SM 41:0

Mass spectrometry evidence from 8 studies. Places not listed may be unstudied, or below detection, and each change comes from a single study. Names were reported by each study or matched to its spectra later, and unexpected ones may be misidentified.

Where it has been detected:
blood plasma (Mus musculus) [3 studies]
sciatic nerve (Mus musculus) [2 studies]
Huh7 cells (Homo sapiens) [1 study]
Huh-7 Lok cells (Homo sapiens) [1 study]
blood plasma (Homo sapiens) [1 study]
umbilical cord blood plasma (Homo sapiens) [1 study]
cord blood plasma (Homo sapiens) [1 study]
kidney (Mus musculus) [1 study]
dorsal root ganglion (Mus musculus) [1 study]
macrophages (Mus musculus) [1 study]
heart (Mus musculus) [1 study]
lung airways (Mus musculus) [1 study]

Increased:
swim training (4 weeks) vs non-swimming — blood plasma of adult male FVB/N mice — 2.3x (n=6)